== LOC100785346 Clp R domain-containing protein in Glycine max ==

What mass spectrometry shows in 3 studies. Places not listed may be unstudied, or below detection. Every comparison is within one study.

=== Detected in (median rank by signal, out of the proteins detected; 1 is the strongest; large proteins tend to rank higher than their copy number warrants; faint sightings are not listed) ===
- root; no. 1200 of 5500 (1 study)
- seed; no. 1200 of 3500 (1 study)
- radicle; no. 2000 of 3100 (1 study)